# Candida albicans PHM7, Phm7p [A0A1D8PI19]

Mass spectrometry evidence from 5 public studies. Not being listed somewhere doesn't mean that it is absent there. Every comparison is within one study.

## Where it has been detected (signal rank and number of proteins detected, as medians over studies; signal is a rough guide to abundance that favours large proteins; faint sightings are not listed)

cultured cells [rank 890 of 3600 (3 studies, 780 to 890)]
bone marrow-derived macrophages (Mus musculus with Candida albicans) [rank 1600 of 9300 (1 study)]

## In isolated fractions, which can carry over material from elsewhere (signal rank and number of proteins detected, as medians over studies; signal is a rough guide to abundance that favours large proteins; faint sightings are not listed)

cultured cells, mitochondria [rank 92 of 2000 (1 study)]

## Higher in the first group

Candida albicans SC5314 cells; Lee medium vs YNB minimal medium: 3.9× (n=4)
Candida albicans SC5314 cells; Spider medium vs YNB minimal medium: 1.5× (n=4)